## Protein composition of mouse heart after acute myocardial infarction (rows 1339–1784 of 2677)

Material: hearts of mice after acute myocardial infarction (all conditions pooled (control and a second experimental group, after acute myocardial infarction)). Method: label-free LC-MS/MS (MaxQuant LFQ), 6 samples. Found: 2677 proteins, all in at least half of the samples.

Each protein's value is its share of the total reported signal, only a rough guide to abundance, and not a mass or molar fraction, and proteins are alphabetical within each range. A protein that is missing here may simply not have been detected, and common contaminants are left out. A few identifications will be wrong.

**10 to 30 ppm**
- Abcb10 ATP-binding cassette sub-family B member 10, mitochondrial [Q9JI39]
- Abcc9 ATP-binding cassette sub-family C member 9 [P70170]
- Abracl Costars family protein ABRACL [Q4KML4]
- Acad10 Acyl-CoA dehydrogenase family member 10 [Q8K370]
- Acp6 Lysophosphatidic acid phosphatase type 6 [Q8BP40]
- Acyp2 Acylphosphatase-2 [P56375]
- Agrn Agrin [A2ASQ1]
- Aldh7a1 Alpha-aminoadipic semialdehyde dehydrogenase [Q9DBF1]
- Aldh9a1 4-trimethylaminobutyraldehyde dehydrogenase [Q9JLJ2]
- Alyref/Alyref2 THO complex subunit 4 [O08583]
- Ankrd1 Ankyrin repeat domain-containing protein 1 [Q9CR42]
- Ap2m1 AP-2 complex subunit mu [P84091]
- Apoc2 Apolipoprotein C-II [Q05020]
- Apod Apolipoprotein D [P51910]
- Apof Apolipoprotein F [Q91V80]
- Arf4 ADP-ribosylation factor 4 [P61750]
- Arf5 ADP-ribosylation factor 5 [P84084]
- Arhgap1 Rho GTPase-activating protein 1 [Q5FWK3]
- Armc1 Armadillo repeat-containing protein 1 [Q9D7A8]
- Art3 Ecto-ADP-ribosyltransferase 3 [Q8R2G4]
- Atp1b3 Sodium/potassium-transporting ATPase subunit beta-3 [P97370]
- Atpaf2 ATP synthase mitochondrial F1 complex assembly factor 2 [Q91YY4]
- Azgp1 Zinc-alpha-2-glycoprotein [Q64726]
- Bag2 BAG family molecular chaperone regulator 2 [Q91YN9]
- Bag6 Large proline-rich protein BAG6 [Q9Z1R2]
- Bcap31 B-cell receptor-associated protein 31 [Q61335]
- Bckdk Branched-chain alpha-ketoacid dehydrogenase kinase [O55028]
- Bola3 BolA-like protein 3 [Q8CEI1]
- Bpifa2 BPI fold-containing family A member 2 [P07743]
- Bpnt1 3'(2'),5'-bisphosphate nucleotidase 1 [Q9Z0S1]
- Bub3 Mitotic checkpoint protein BUB3 [Q9WVA3]
- C1qa Complement C1q subcomponent subunit A [P98086]
- C1qb Complement C1q subcomponent subunit B [P14106]
- C1qc Complement C1q subcomponent subunit C [Q02105]
- C1s1/C1s2 Complement C1s-1 subcomponent [Q8CG14]
- C8g Complement component C8 gamma chain [Q8VCG4]
- C9 Complement component C9 [P06683]
- Cacna1c Voltage-dependent L-type calcium channel subunit alpha-1C [Q01815]
- Cacybp Calcyclin-binding protein [Q9CXW3]
- Camk2g Calcium/calmodulin-dependent protein kinase type II subunit gamma [Q923T9]
- Camp Cathelicidin antimicrobial peptide [P51437]
- Cap2 Adenylyl cyclase-associated protein 2 [Q9CYT6]
- Capn1 Calpain-1 catalytic subunit [O35350]
- Cars2 Probable cysteine--tRNA ligase, mitochondrial [Q8BYM8]
- Ccdc141 Coiled-coil domain-containing protein 141 [E9Q8Q6]
- Ccl6 C-C motif chemokine 6 [P27784]
- Cd5l CD5 antigen-like [Q9QWK4]
- Cd93 Complement component C1q receptor [O89103]
- Cdc37 Hsp90 co-chaperone Cdc37 [Q61081]
- Cds2 Phosphatidate cytidylyltransferase 2 [Q99L43]
- Cenpv Centromere protein V [Q9CXS4]
- Cfp Properdin [P11680]
- Chchd4 Mitochondrial intermembrane space import and assembly protein 40 [Q8VEA4]
- Chmp4b Charged multivesicular body protein 4b [Q9D8B3]
- Ciapin1 Anamorsin [Q8WTY4]
- Cisd2 CDGSH iron-sulfur domain-containing protein 2 [Q9CQB5]
- Clic5 Chloride intracellular channel protein 5 [Q8BXK9]
- Clip1 CAP-Gly domain-containing linker protein 1 [Q922J3]
- Clpb Mitochondrial disaggregase [Q60649]
- Clta Clathrin light chain A [O08585]
- Cltb Clathrin light chain B [Q6IRU5]
- Cmc1 COX assembly mitochondrial protein homolog [Q9CPZ8]
- Cmc2 COX assembly mitochondrial protein 2 homolog [Q8K199]
- Cnn3 Calponin-3 [Q9DAW9]
- Cnpy2 Protein canopy homolog 2 [Q9QXT0]
- Col6a6 Collagen alpha-6(VI) chain [Q8C6K9]
- Cope Coatomer subunit epsilon [O89079]
- Cops2 COP9 signalosome complex subunit 2 [P61202]
- Cops3 COP9 signalosome complex subunit 3 [O88543]
- Cops6 COP9 signalosome complex subunit 6 [O88545]
- Cox7a2l Cytochrome c oxidase subunit 7A2-like, mitochondrial [Q61387]
- Cpn1 Carboxypeptidase N catalytic chain [Q9JJN5]
- Cpox Oxygen-dependent coproporphyrinogen-III oxidase, mitochondrial [P36552]
- Csde1 Cold shock domain-containing protein E1 [Q91W50]
- Csnk2a1 Casein kinase II subunit alpha [Q60737]
- Cst3 Cystatin-C [P21460]
- Ctnnd1 Catenin delta-1 [P30999]
- Ctsa Lysosomal protective protein [P16675]
- Ctsz Cathepsin Z [Q9WUU7]
- Cyb5r1 NADH-cytochrome b5 reductase 1 [Q9DB73]
- Cyfip1 Cytoplasmic FMR1-interacting protein 1 [Q7TMB8]
- Ddx17 Probable ATP-dependent RNA helicase DDX17 [Q501J6]
- Ddx21 Nucleolar RNA helicase 2 [Q9JIK5]
- Dguok Deoxyguanosine kinase, mitochondrial [Q9QX60]
- Dhrs7c Dehydrogenase/reductase SDR family member 7C [Q8CHS7]
- Dhx15 ATP-dependent RNA helicase DHX15 [O35286]
- Dnaja1 DnaJ homolog subfamily A member 1 [P63037]
- Dpep1 Dipeptidase 1 [P31428]
- Dtna Dystrobrevin alpha [Q9D2N4]
- Dynlrb1 Dynein light chain roadblock-type 1 [P62627]
- Ecsit Evolutionarily conserved signaling intermediate in Toll pathway, mitochondrial [Q9QZH6]
- Efemp1 EGF-containing fibulin-like extracellular matrix protein 1 [Q8BPB5]
- Efhd2 EF-hand domain-containing protein D2 [Q9D8Y0]
- Eif2s2 Eukaryotic translation initiation factor 2 subunit 2 [Q99L45]
- Eif3d Eukaryotic translation initiation factor 3 subunit D [O70194]
- Eif3j1/Eif3j2 Eukaryotic translation initiation factor 3 subunit J-A [Q3UGC7]
- Eif3m Eukaryotic translation initiation factor 3 subunit M [Q99JX4]
- Eif4g2 Eukaryotic translation initiation factor 4 gamma 2 [Q62448]
- Eif6 Eukaryotic translation initiation factor 6 [O55135]
- Elavl1 ELAV-like protein 1 [P70372]
- Emd Emerin [O08579]
- Eml1 Echinoderm microtubule-associated protein-like 1 [Q05BC3]
- Emsy BRCA2-interacting transcriptional repressor EMSY [Q8BMB0]
- Esam Endothelial cell-selective adhesion molecule [Q925F2]
- Etf1 Eukaryotic peptide chain release factor subunit 1 [Q8BWY3]
- Etfrf1 Electron transfer flavoprotein regulatory factor 1 [Q91V16]
- Ewsr1 RNA-binding protein EWS [Q61545]
- Ezr Ezrin [P26040]
- F9 Coagulation factor IX [P16294]
- Fam136a Protein FAM136A [Q9CR98]
- Farsa Phenylalanine--tRNA ligase alpha subunit [Q8C0C7]
- Fbl rRNA 2'-O-methyltransferase fibrillarin [P35550]
- Fbln5 Fibulin-5 [Q9WVH9]
- Fdx1 Adrenodoxin, mitochondrial [P46656]
- Fermt3 Fermitin family homolog 3 [Q8K1B8]
- Flii Protein flightless-1 homolog [Q9JJ28]
- Flot2 Flotillin-2 [Q60634]
- Gadd45gip1 Large ribosomal subunit protein mL64 [Q9CR59]
- Gcsh Glycine cleavage system H protein, mitochondrial [Q91WK5]
- Gimap4 GTPase IMAP family member 4 [Q99JY3]
- Glrx3 Glutaredoxin-3 [Q9CQM9]
- Gls Glutaminase kidney isoform, mitochondrial [D3Z7P3]
- Gng12 Guanine nucleotide-binding protein G(I)/G(S)/G(O) subunit gamma-12 [Q9DAS9]
- Gorasp2 Golgi reassembly-stacking protein 2 [Q99JX3]
- Gpc1 Glypican-1 [Q9QZF2]
- Gpd1l Glycerol-3-phosphate dehydrogenase 1-like protein [Q3ULJ0]
- Gpld1 Phosphatidylinositol-glycan-specific phospholipase D [O70362]
- H2-Q4 Ig-like domain-containing protein [Q8HWB2]
- Hdac1 Histone deacetylase 1 [O09106]
- Hdhd2 Haloacid dehalogenase-like hydrolase domain-containing protein 2 [Q3UGR5]
- Hint3 Adenosine 5'-monophosphoramidase HINT3 [Q9CPS6]
- Hnrnph2 Heterogeneous nuclear ribonucleoprotein H2 [P70333]
- Hprt1 Hypoxanthine-guanine phosphoribosyltransferase [P00493]
- Hras/Kras/Nras GTPase HRas [Q61411]
- Hscb Iron-sulfur cluster co-chaperone protein HscB [Q8K3A0]
- Hsd17b12 Very-long-chain 3-oxoacyl-CoA reductase [O70503]
- Ifi204 Interferon-activable protein 204 [P0DOV2]
- Ifitm3 Interferon-induced transmembrane protein 3 [Q9CQW9]
- Igfbp7 Insulin-like growth factor-binding protein 7 [Q61581]
- Impdh2 Inosine-5'-monophosphate dehydrogenase 2 [P24547]
- Ipo7 Importin-7 [Q9EPL8]
- Iscu Iron-sulfur cluster assembly enzyme ISCU [Q9D7P6]
- Isg15 Ubiquitin-like protein ISG15 [Q64339]
- Itgb6 Integrin beta-6 [Q9Z0T9]
- Khsrp Far upstream element-binding protein 2 [Q3U0V1]
- Klkb1 Plasma kallikrein [P26262]
- Kng2 HMW kininogen-II [Q6S9I3]
- Kpna4 Importin subunit alpha-3 [O35343]
- Lactb Serine beta-lactamase-like protein LACTB, mitochondrial [Q9EP89]
- Lamp1 Lysosome-associated membrane glycoprotein 1 [P11438]
- Lamp2 Lysosome-associated membrane glycoprotein 2 [P17047]
- Lars1 Leucine--tRNA ligase, cytoplasmic [Q8BMJ2]
- Lars2 Probable leucine--tRNA ligase, mitochondrial [Q8VDC0]
- Lclat1 Lysocardiolipin acyltransferase 1 [Q3UN02]
- Ldhd Probable D-lactate dehydrogenase, mitochondrial [Q7TNG8]
- Lgals3bp Galectin-3-binding protein [Q07797]
- Limch1 LIM and calponin homology domains-containing protein 1 [Q3UH68]
- Lmnb2 Lamin-B2 [P21619]
- Lsp1 Lymphocyte-specific protein 1 [P19973]
- Ly6c1/Ly6c2 Lymphocyte antigen 6C1 [P0CW02]
- Lyrm4 LYR motif-containing protein 4 [Q8K215]
- Map2k1 Dual specificity mitogen-activated protein kinase kinase 1 [P31938]
- Mapk1 Mitogen-activated protein kinase 1 [P63085]
- Mapk3 Mitogen-activated protein kinase 3 [Q63844]
- Mars1 Methionine--tRNA ligase, cytoplasmic [Q68FL6]
- Masp2 Mannan-binding lectin serine protease 2 [Q91WP0]
- Mbl2 Mannose-binding protein C [P41317]
- Mbnl1/Mbnl2 Muscleblind-like protein 1 [Q9JKP5]
- Mcat Malonyl-CoA-acyl carrier protein transacylase, mitochondrial [Q8R3F5]
- Mcur1 Mitochondrial calcium uniporter regulator 1 [Q9CXD6]
- Metap2 Methionine aminopeptidase 2 [O08663]
- Mfap4 Microfibril-associated glycoprotein 4 [Q9D1H9]
- Mgp Matrix Gla protein [P19788]
- Mgst1 Microsomal glutathione S-transferase 1 [Q91VS7]
- Mix23 Protein MIX23 [Q8R3Q6]
- Mlec Malectin [Q6ZQI3]
- Mmaa Methylmalonic aciduria type A homolog, mitochondrial [Q8C7H1]
- Mpi Mannose-6-phosphate isomerase [Q924M7]
- Mpv17 Mitochondrial inner membrane protein Mpv17 [P19258]
- Mrc1 Macrophage mannose receptor 1 [Q61830]
- Mrpl10 Large ribosomal subunit protein uL10m [Q3TBW2]
- Mrpl21 Large ribosomal subunit protein bL21m [Q9D1N9]
- Mrpl22 Large ribosomal subunit protein uL22m [Q8BU88]
- Mrpl3 Large ribosomal subunit protein uL3m [Q99N95]
- Mrps22 Small ribosomal subunit protein mS22 [Q9CXW2]
- Mrps23 Small ribosomal subunit protein mS23 [Q8VE22]
- Mtap S-methyl-5'-thioadenosine phosphorylase [Q9CQ65]
- Mtfr1l Mitochondrial fission regulator 1-like [Q9CWE0]
- Mthfd1 C-1-tetrahydrofolate synthase, cytoplasmic [Q922D8]
- Mybbp1a Myb-binding protein 1A [Q7TPV4]
- Nadk2 NAD kinase 2, mitochondrial [Q8C5H8]
- Nars1 Asparagine--tRNA ligase, cytoplasmic [Q8BP47]
- Ndrg1 Protein NDRG1 [Q62433]
- Ndufaf4 NADH dehydrogenase [ubiquinone] 1 alpha subcomplex assembly factor 4 [Q9D1H6]
- Nherf2 Na(+)/H(+) exchange regulatory cofactor NHE-RF2 [Q9JHL1]
- Nmt1 Glycylpeptide N-tetradecanoyltransferase 1 [O70310]
- Nol3 Nucleolar protein 3 [Q9D1X0]
- Npc2 NPC intracellular cholesterol transporter 2 [Q9Z0J0]
- Nppa Natriuretic peptides A [P05125]
- Nrp1 Neuropilin-1 [P97333]
- Nsf Vesicle-fusing ATPase [P46460]
- Nt5c3a Cytosolic 5'-nucleotidase 3A [Q9D020]
- Nudc Nuclear migration protein nudC [O35685]
- Nudt2 Bis(5'-nucleosyl)-tetraphosphatase [asymmetrical] [P56380]
- Ogn Mimecan [Q62000]
- Oplah 5-oxoprolinase [Q8K010]
- Oxsr1 Serine/threonine-protein kinase OSR1 [Q6P9R2]
- P01631 Ig kappa chain V-II region 26-10
- P01645 Ig kappa chain V-V region HP 93G7
- Palld Palladin [Q9ET54]
- Parvb Beta-parvin [Q9ES46]
- Pcyox1 Prenylcysteine oxidase 1 [Q9CQF9]
- Pdcd5 Programmed cell death protein 5 [P56812]
- Pdp1 [Pyruvate dehydrogenase [acetyl-transferring]]-phosphatase 1, mitochondrial [Q3UV70]
- Phlpp2 PH domain leucine-rich repeat-containing protein phosphatase 2 [Q8BXA7]
- Pitpna Phosphatidylinositol transfer protein alpha isoform [P53810]
- Plin2 Perilipin-2 [P43883]
- Plod1 Procollagen-lysine,2-oxoglutarate 5-dioxygenase 1 [Q9R0E2]
- Plod3 Multifunctional procollagen lysine hydroxylase and glycosyltransferase LH3 [Q9R0E1]
- Plxnb2 Plexin-B2 [B2RXS4]
- Pnpt1 Polyribonucleotide nucleotidyltransferase 1, mitochondrial [Q8K1R3]
- Ppid Peptidyl-prolyl cis-trans isomerase D [Q9CR16]
- Ppp1r7 Protein phosphatase 1 regulatory subunit 7 [Q3UM45]
- Ppp6c Serine/threonine-protein phosphatase 6 catalytic subunit [Q9CQR6]
- Ppt1 Palmitoyl-protein thioesterase 1 [O88531]
- Prep Prolyl endopeptidase [Q9QUR6]
- Prkaa2 5'-AMP-activated protein kinase catalytic subunit alpha-2 [Q8BRK8]
- Prkacb cAMP-dependent protein kinase catalytic subunit beta [P68181]
- Prkag1 5'-AMP-activated protein kinase subunit gamma-1 [O54950]
- Prmt1 Protein arginine N-methyltransferase 1 [Q9JIF0]
- Prps1 Ribose-phosphate pyrophosphokinase 1 [Q9D7G0]
- Psmb1 Proteasome subunit beta type-1 [O09061]
- Psmb2 Proteasome subunit beta type-2 [Q9R1P3]
- Psmb5 Proteasome subunit beta type-5 [O55234]
- Psmd8 26S proteasome non-ATPase regulatory subunit 8 [Q9CX56]
- Ptpn6 Tyrosine-protein phosphatase non-receptor type 6 [P29351]
- Ptrh2 Peptidyl-tRNA hydrolase 2, mitochondrial [Q8R2Y8]
- Pura Transcriptional activator protein Pur-alpha [P42669]
- Qdpr Dihydropteridine reductase [Q8BVI4]
- Rab21 Ras-related protein Rab-21 [P35282]
- Rab5c Ras-related protein Rab-5C [P35278]
- Rac2 Ras-related C3 botulinum toxin substrate 2 [Q05144]
- Ralb Ras-related protein Ral-B [Q9JIW9]
- Rbm14 RNA-binding protein 14 [Q8C2Q3]
- Rbp4 Retinol-binding protein 4 [Q00724]
- Rdx Radixin [P26043]
- Rhog Rho-related GTP-binding protein RhoG [P84096]
- Rhot1 Mitochondrial Rho GTPase 1 [Q8BG51]
- Rpl36 Large ribosomal subunit protein eL36 [P47964]
- Rpl36a Large ribosomal subunit protein eL42 [P83882]
- Rrad GTP-binding protein RAD [O88667]
- Ruvbl2 RuvB-like 2 [Q9WTM5]
- Rwdd1 RWD domain-containing protein 1 [Q9CQK7]
- S100a13 Protein S100-A13 [P97352]
- Sar1a Small COPII coat GTPase SAR1A [P36536]
- Scarb2 Lysosome membrane protein 2 [O35114]
- Sco1 Protein SCO1 homolog, mitochondrial [Q5SUC9]
- Sec13 Protein SEC13 homolog [Q9D1M0]
- Sec61a1/Sec61a2 Protein transport protein Sec61 subunit alpha isoform 1 [P61620]
- Septin8 Septin-8 [Q8CHH9]
- Serhl Serine hydrolase-like protein [Q9EPB5]
- Serpine1 Plasminogen activator inhibitor 1 [P22777]
- Sgta Small glutamine-rich tetratricopeptide repeat-containing protein alpha [Q8BJU0]
- Sh3bgrl Adapter Sh3bgrl [Q9JJU8]
- Sh3glb1 Endophilin-B1 [Q9JK48]
- Sirt3 NAD-dependent protein deacetylase sirtuin-3 [Q8R104]
- Slc25a22 Mitochondrial glutamate carrier 1 [Q9D6M3]
- Slc3a2 Amino acid transporter heavy chain SLC3A2 [P10852]
- Slc44a2 Choline transporter-like protein 2 [Q8BY89]
- Snrnp70 U1 small nuclear ribonucleoprotein 70 kDa [Q62376]
- Snrpb/Snrpn Small nuclear ribonucleoprotein-associated protein B [P27048]
- Snrpe Small nuclear ribonucleoprotein E [P62305]
- Snu13 NHP2-like protein 1 [Q9D0T1]
- Snx2 Sorting nexin-2 [Q9CWK8]
- Snx3 Sorting nexin-3 [O70492]
- Spg7 Mitochondrial inner membrane m-AAA protease component paraplegin [Q3ULF4]
- Srsf3 Serine/arginine-rich splicing factor 3 [P84104]
- Srsf7 Serine/arginine-rich splicing factor 7 [Q8BL97]
- Ssb Lupus La protein homolog [P32067]
- Ssr4 Translocon-associated protein subunit delta [Q62186]
- Stoml2 Stomatin-like protein 2, mitochondrial [Q99JB2]
- Stx12 Syntaxin-12 [Q9ER00]
- Sugt1 Protein SGT1 homolog [Q9CX34]
- Sun2 SUN domain-containing protein 2 [Q8BJS4]
- Taok1 Serine/threonine-protein kinase TAO1 [Q5F2E8]
- Tars1 Threonine--tRNA ligase 1, cytoplasmic [Q9D0R2]
- Tbrg4 FAST kinase domain-containing protein 4 [Q91YM4]
- Tecrl Trans-2,3-enoyl-CoA reductase-like [Q8BFZ1]
- Tfrc Transferrin receptor protein 1 [Q62351]
- Tha1 Beta_elim_lyase domain-containing protein [Q6XPS7]
- Timm50 Mitochondrial import inner membrane translocase subunit TIM50 [Q9D880]
- Timmdc1 Complex I assembly factor TIMMDC1, mitochondrial [Q8BUY5]
- Tm9sf2 Transmembrane 9 superfamily member 2 [P58021]
- Tmed9 Transmembrane emp24 domain-containing protein 9 [Q99KF1]
- Tmem109 Voltage-gated monoatomic cation channel TMEM109 [Q3UBX0]
- Tmem11 Transmembrane protein 11, mitochondrial [Q8BK08]
- Tmem126a Transmembrane protein 126A [Q9D8Y1]
- Tmod3 Tropomodulin-3 [Q9JHJ0]
- Tmx1 Thioredoxin-related transmembrane protein 1 [Q8VBT0]
- Tmx2 Thioredoxin-related transmembrane protein 2 [Q9D710]
- Tmx3 Protein disulfide-isomerase TMX3 [Q8BXZ1]
- Tnxb Tenascin XB [A0A5F8MPH8]
- Tomm20 Mitochondrial import receptor subunit TOM20 homolog [Q9DCC8]
- Tomm5 Mitochondrial import receptor subunit TOM5 homolog [B1AXP6]
- Tpd52 Tumor protein D52 [Q62393]
- Tra2b Transformer-2 protein homolog beta [P62996]
- Trim55 Tripartite motif-containing 55 [G3X8Y1]
- Trnt1 CCA tRNA nucleotidyltransferase 1, mitochondrial [Q8K1J6]
- Tst Thiosulfate sulfurtransferase [P52196]
- Txn2 Thioredoxin, mitochondrial [P97493]
- Txndc12 Thioredoxin domain-containing protein 12 [Q9CQU0]
- Txnrd1 Thioredoxin reductase 1, cytoplasmic [Q9JMH6]
- U2af2 Splicing factor U2AF 65 kDa subunit [P26369]
- Ube2d2/Ube2d3/Ube2d2b Ubiquitin-conjugating enzyme E2 D2 [P62838]
- Ube2m NEDD8-conjugating enzyme Ubc12 [P61082]
- Ubl4a Ubiquitin-like protein 4A [P21126]
- Upf1 Regulator of nonsense transcripts 1 [Q9EPU0]
- Uqcc2 Ubiquinol-cytochrome c reductase complex assembly factor 2 [Q9CQY6]
- Usp14 Ubiquitin carboxyl-terminal hydrolase 14 [Q9JMA1]
- Usp9x Ubiquitin carboxyl-terminal hydrolase 9X [P70398]
- Utrn Utrophin [E9Q6R7]
- Vcan Versican core protein [Q62059]
- Vps26a Vacuolar protein sorting-associated protein 26A [P40336]
- Vps29 Vacuolar protein sorting-associated protein 29 [Q9QZ88]
- Wars1 Tryptophan--tRNA ligase, cytoplasmic [P32921]

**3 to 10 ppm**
- Abcf1 ATP-binding cassette sub-family F member 1 [Q6P542]
- Acacb Acetyl-CoA carboxylase 2 [E9Q4Z2]
- Acly ATP-citrate synthase [Q91V92]
- Aco1 Cytoplasmic aconitate hydratase [P28271]
- Acp1 Low molecular weight phosphotyrosine protein phosphatase [Q9D358]
- Adck1 AarF domain-containing protein kinase 1 [Q9D0L4]
- Adh1 Alcohol dehydrogenase 1 [P00329]
- Adrm1 Proteasomal ubiquitin receptor ADRM1 [Q9JKV1]
- Ahsa1 Activator of 90 kDa heat shock protein ATPase homolog 1 [Q8BK64]
- Aimp2 Aminoacyl tRNA synthase complex-interacting multifunctional protein 2 [Q8R010]
- Akap12 A-kinase anchor protein 12 [Q9WTQ5]
- Akap9 A-kinase anchor protein 9 [Q70FJ1]
- Aldh1a2 Retinal dehydrogenase 2 [Q62148]
- Alox5ap Arachidonate 5-lipoxygenase-activating protein [P30355]
- Ampd3 AMP deaminase 3 [O08739]
- Ap1b1 AP-1 complex subunit beta-1 [O35643]
- Ass1 Argininosuccinate synthase [P16460]
- Bmp1 Bone morphogenetic protein 1 [P98063]
- Bzw1 eIF5-mimic protein 2 [Q9CQC6]
- Bzw2 eIF5-mimic protein 1 [Q91VK1]
- Carhsp1 Calcium-regulated heat stable protein 1 [Q9CR86]
- Cavin3 Caveolae-associated protein 3 [Q91VJ2]
- Ccn2 CCN family member 2 [P29268]
- Cdv3 Protein CDV3 [Q4VAA2]
- Chchd7 Coiled-coil-helix-coiled-coil-helix domain-containing protein 7 [Q8K2Q5]
- Cmbl Carboxymethylenebutenolidase homolog [Q8R1G2]
- Coa6 Cytochrome c oxidase assembly factor 6 homolog [Q8BGD8]
- Coa7 Cytochrome c oxidase assembly factor 7 [Q921H9]
- Col18a1 Collagen alpha-1(XVIII) chain [P39061]
- Col3a1 Collagen alpha-1(III) chain [P08121]
- Cops7a COP9 signalosome complex subunit 7a [Q9CZ04]
- Csnk2b Casein kinase II subunit beta [P67871]
- Dab2 Disabled homolog 2 [P98078]
- Dazap1 DAZ-associated protein 1 [Q9JII5]
- Ddi2 Protein DDI1 homolog 2 [A2ADY9]
- Eif4b Eukaryotic translation initiation factor 4B [Q8BGD9]
- Emc1 ER membrane protein complex subunit 1 [Q8C7X2]
- Erlin2 Erlin-2 [Q8BFZ9]
- Erp29 Endoplasmic reticulum resident protein 29 [P57759]
- F5 Coagulation factor V [O88783]
- Fasn Fatty acid synthase [P19096]
- Fastk Fas-activated serine/threonine kinase [Q9JIX9]
- Galk1 Galactokinase [Q9R0N0]
- Gart Trifunctional purine biosynthetic protein adenosine-3 [Q64737]
- Gbe1 1,4-alpha-glucan-branching enzyme [Q9D6Y9]
- Gna11 Guanine nucleotide-binding protein subunit alpha-11 [P21278]
- Gpd1 Glycerol-3-phosphate dehydrogenase [NAD(+)], cytoplasmic [P13707]
- Guf1 Translation factor Guf1, mitochondrial [Q8C3X4]
- Hars1 Histidine--tRNA ligase, cytoplasmic [Q61035]
- Higd2a HIG1 domain family member 2A [Q9CQJ1]
- Hpcal1 Hippocalcin-like protein 1 [P62748]
- Hsph1 Heat shock protein 105 kDa [Q61699]
- Htra2 Serine protease HTRA2, mitochondrial [Q9JIY5]
- Huwe1 E3 ubiquitin-protein ligase HUWE1 [Q7TMY8]
- Igfals Insulin-like growth factor-binding protein complex acid labile subunit [P70389]
- Itpa Inosine triphosphate pyrophosphatase [Q9D892]
- Khdrbs1 KH domain-containing, RNA-binding, signal transduction-associated protein 1 [Q60749]
- Ltbp4 Latent-transforming growth factor beta-binding protein 4 [Q8K4G1]
- Marf1 Meiosis regulator and mRNA stability factor 1 [Q8BJ34]
- Mbl1 Mannose-binding protein A [P39039]
- Mcu Calcium uniporter protein, mitochondrial [Q3UMR5]
- Me1 NADP-dependent malic enzyme [P06801]
- Mff Mitochondrial fission factor [Q6PCP5]
- MGI:1915066 Uncharacterized protein C4orf54 homolog [E0CYV9]
- Mlip Muscular LMNA-interacting protein [Q5FW52]
- Mmab Corrinoid adenosyltransferase MMAB [Q9D273]
- Mob4 MOB-like protein phocein [Q6PEB6]
- Mpst 3-mercaptopyruvate sulfurtransferase [Q99J99]
- Mrpl28 Large ribosomal subunit protein bL28m [Q9D1B9]
- Mrpl4 Large ribosomal subunit protein uL4m [Q9DCU6]
- Mtres1 Mitochondrial transcription rescue factor 1 [Q9CQF4]
- Myh14 Myosin-14 [Q6URW6]
- Mypn Myopalladin [Q5DTJ9]
- Nedd8 Ubiquitin-like protein NEDD8 [P29595]
- Nomo1 BOS complex subunit NOMO1 [Q6GQT9]
- Nop56 Nucleolar protein 56 [Q9D6Z1]
- Nt5c2 Cytosolic purine 5'-nucleotidase [Q3V1L4]
- Nt5dc3 5'-nucleotidase domain-containing protein 3 [Q3UHB1]
- Nudt21 Cleavage and polyadenylation specificity factor subunit 5 [Q9CQF3]
- Pak2/Pak3 Serine/threonine-protein kinase PAK 2 [Q8CIN4]
- Palmd Palmdelphin [Q9JHU2]
- Pcbd2 Pterin-4-alpha-carbinolamine dehydratase 2 [Q9CZL5]
- Pea15 Astrocytic phosphoprotein PEA-15 [Q62048]
- Plp2 Proteolipid protein 2 [Q9R1Q7]
- Pptc7 Protein phosphatase PTC7 homolog [Q6NVE9]
- Prelp Prolargin [Q9JK53]
- Prkaca cAMP-dependent protein kinase catalytic subunit alpha [P05132]
- Prtn3 Myeloblastin [Q61096]
- Ptcd3 Small ribosomal subunit protein mS39 [Q14C51]
- Ptgr2 Prostaglandin reductase 2 [Q8VDQ1]
- Rab12 Ras-related protein Rab-12 [P35283]
- Rap1a Ras-related protein Rap-1A [P62835]
- Rer1 Protein RER1 [Q9CQU3]
- Rheb GTP-binding protein Rheb [Q921J2]
- Saa4 Serum amyloid A-4 protein [P31532]
- Sarnp SAP domain-containing ribonucleoprotein [Q9D1J3]
- Sec61b Protein transport protein Sec61 subunit beta [Q9CQS8]
- Sf3b1 Splicing factor 3B subunit 1 [Q99NB9]
- Sf3b3 Splicing factor 3B subunit 3 [Q921M3]
- Skp1 S-phase kinase-associated protein 1 [Q9WTX5]
- Snap23 Synaptosomal-associated protein 23 [O09044]
- Snrpd2 Small nuclear ribonucleoprotein Sm D2 [P62317]
- Snx5 Sorting nexin-5 [Q9D8U8]
- Sod3 Extracellular superoxide dismutase [Cu-Zn] [O09164]
- Srprb Signal recognition particle receptor subunit beta [P47758]
- Sumo2/Sumo3 Small ubiquitin-related modifier 2 [P61957]
- Tamm41 Phosphatidate cytidylyltransferase, mitochondrial [Q3TUH1]
- Tfg PB1 domain-containing protein [Q9Z1A1]
- Timm8b Mitochondrial import inner membrane translocase subunit Tim8 B [P62077]
- Tmlhe Trimethyllysine dioxygenase, mitochondrial [Q91ZE0]
- Tmpo Lamina-associated polypeptide 2, isoforms alpha/zeta [Q61033]
- Tns4 Tensin-4 [Q8BZ33]
- Tor1aip1 Torsin-1A-interacting protein 1 [Q921T2]
- Trim28 Transcription intermediary factor 1-beta [Q62318]
- Trim54 Tripartite motif-containing protein 54 [Q9ERP3]
- Tstd3 Thiosulfate sulfurtransferase/rhodanese-like domain-containing protein 3 [Q9D0B5]
- Txndc17 Thioredoxin domain-containing protein 17 [Q9CQM5]
- Uchl1 Ubiquitin carboxyl-terminal hydrolase isozyme L1 [Q9R0P9]
- Uqcc1 Ubiquinol-cytochrome c reductase complex assembly factor 1 [Q9CWU6]
- Zbtb8os Protein archease [Q505B7]
- Zfp251 Zinc finger protein 251 [Q6PCX8]